== Rattus norvegicus Sphingosine kinase 2 (Sphk2) [A6JB73] ==

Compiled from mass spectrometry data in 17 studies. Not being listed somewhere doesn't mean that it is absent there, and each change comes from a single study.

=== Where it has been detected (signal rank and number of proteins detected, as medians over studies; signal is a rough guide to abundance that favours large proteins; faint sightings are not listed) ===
cortical neurons — #830 of 4700 (1 study)
cerebellar white matter — #1900 of 4900 (1 study)
urine — #1300 of 1900 (1 study)
cerebellum molecular layer — #2600 of 5100 (1 study)
kidney — #3000 of 6500 (2 studies)
trigeminal ganglion — #2800 of 4800 (1 study)
hippocampus — #3200 of 6400 (4 studies, 2500 to 4200)
INS-1E cells — #4100 of 10000 (1 study)
bone marrow mesenchymal stromal cells — #3600 of 7300 (1 study)
spinal cord — #3700 of 6700 (2 studies, 3300 to 4000)
glomerulus — #3700 of 6200 (1 study)
kidney tubules — #3900 of 5900 (1 study)
neurointermediate lobe of pituitary — #4600 of 7400 (2 studies, 4000 to 5100)
frontal cortex — #4500 of 6700 (1 study)

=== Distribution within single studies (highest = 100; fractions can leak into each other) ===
fractions of INS-1E cells: cytoplasm 100, whole 73, membranes 40, nucleus 25

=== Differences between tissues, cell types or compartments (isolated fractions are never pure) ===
Rattus norvegicus INS-1E cells; membrane fraction vs total lysate: 2.2× lower (n=3)
Rattus norvegicus INS-1E cells; nucleus vs total lysate: 3× lower (n=3)